Title: Abca8a, ATP-binding cassette, subfamily A (ABC1), member 8a, Rattus norvegicus

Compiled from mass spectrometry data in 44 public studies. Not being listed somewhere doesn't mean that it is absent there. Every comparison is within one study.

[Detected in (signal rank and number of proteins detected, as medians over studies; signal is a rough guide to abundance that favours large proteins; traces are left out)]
- neurointermediate lobe of pituitary	#160 of 7400 (2 studies, 140 to 180)
- left atrium	#600 of 5600 (1 study)
- trigeminal ganglion	#560 of 4800 (1 study)
- right atrium	#650 of 5700 (1 study)
- frontal cortex	#920 of 6700 (1 study)
- left ventricle	#850 of 5400 (1 study)
- cochlea	#530 of 2000 (1 study)
- right ventricle	#890 of 5300 (1 study)
- spinal cord	#1100 of 6700 (2 studies, 380 to 1900)
- heart left ventricle	#950 of 3300 (4 studies, 710 to 1700)
- liver	#1000 of 3600 (8 studies, middle half 550 to 1500)
- lung	#1500 of 7600 (2 studies, 720 to 2200)
- heart	#1200 of 4400 (7 studies, 570 to 3100)
- cerebellar white matter	#1200 of 4900 (1 study)
- cerebellum molecular layer	#1400 of 5100 (1 study)
- brain	#1700 of 5700 (2 studies, 1100 to 2300)
- hippocampus	#1800 of 5600 (5 studies, 1300 to 4200)
- primary hepatocytes	#1300 of 2200 (1 study)
- cerebral cortex	#1800 of 3900 (1 study)
- kidney	#2500 of 7600 (2 studies, 2000 to 3100)
- submandibular gland	#2200 of 4700 (1 study)
- cardiomyocyte-neuron co-culture	#1700 of 2500 (1 study)
- neocortex	#2200 of 3300 (1 study)
- skeletal muscle	#2400 of 3400 (1 study)
- glomerulus	#3400 of 6200 (1 study)

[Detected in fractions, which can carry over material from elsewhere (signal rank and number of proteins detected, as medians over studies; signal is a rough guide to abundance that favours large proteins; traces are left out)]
- right ventricle, mitochondria	#350 of 2500 (1 study)
- frontal cortex, synaptosomes	#900 of 6700 (1 study)
- liver, microsomes	#1200 of 5400 (1 study)

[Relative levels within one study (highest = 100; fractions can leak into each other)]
- lung 100, skeletal muscle 77, kidney 22

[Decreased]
- angiotumoroid (tumor cells plus microvascular fragments) vs microvascular fragment spheroid, in angiotumoroids of primary rat breast tumor cells co-cultured with adipose-derived microvascular fragments in low-attachment culture vs spheroids of rat adipose-derived microvascular fragments grown in low-attachment culture: quantified only in MVF spheroid (n=4)
- pregnancy (day 18 of gestation) vs non-pregnant, in liver of adult female Wistar rats: 1.7× (n=7)

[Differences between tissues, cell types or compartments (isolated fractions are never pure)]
- lung vs kidney, in Rattus norvegicus: 4.3× higher (n=4)
- leg muscle vs kidney, in Rattus norvegicus: 3.9× higher (n=4)